== SAH1 Adenosylhomocysteinase, Chlamydomonas reinhardtii ==

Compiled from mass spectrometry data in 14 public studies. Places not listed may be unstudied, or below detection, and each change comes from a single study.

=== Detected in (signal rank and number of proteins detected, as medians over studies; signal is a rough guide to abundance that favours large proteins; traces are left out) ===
cultured cells  rank 28 of 1900 (10 studies, middle half 12 to 54)

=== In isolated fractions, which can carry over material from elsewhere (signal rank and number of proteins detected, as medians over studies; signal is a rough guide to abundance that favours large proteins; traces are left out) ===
cultured cells, extracellular vesicles  rank 27 of 1400 (1 study)
flagella, membrane and matrix  rank 22 of 560 (1 study)
cilia  rank 58 of 940 (1 study)
cultured cells, culture medium  rank 140 of 690 (1 study)
cultured cells, thylakoid membranes  rank 230 of 1300 (1 study)